Pseudomonas putida S-ureidoglycine aminohydrolase (allE)

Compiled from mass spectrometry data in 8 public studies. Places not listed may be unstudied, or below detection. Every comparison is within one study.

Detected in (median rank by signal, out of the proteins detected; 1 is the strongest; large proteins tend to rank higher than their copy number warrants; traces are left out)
  cultured cells; rank 930 of 2100 (8 studies, middle half 810 to 1000)

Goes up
  isoprenol vs no isoprenol — Pseudomonas putida KT2440 strain HGL0640 cultured in M9 glucose medium — 1.6× (n=3)
  0.2 mM NaF vs no NaF in crcB deletion — Pseudomonas putida KT2440 cells in early exponential growth — 1.5× (n=3)
  acetate vs glucose as sole carbon source — rhamnolipid-producing Pseudomonas putida JAG1 (KT2440 derivative) cells grown in M9 mineral medium — 2.8× (n=5)

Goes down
  CRISPRi PP_0751+PP_4191 vs control strain — Pseudomonas putida KT2440 CRISPRi strains engineered for isoprenol production — 3.5× (n=3)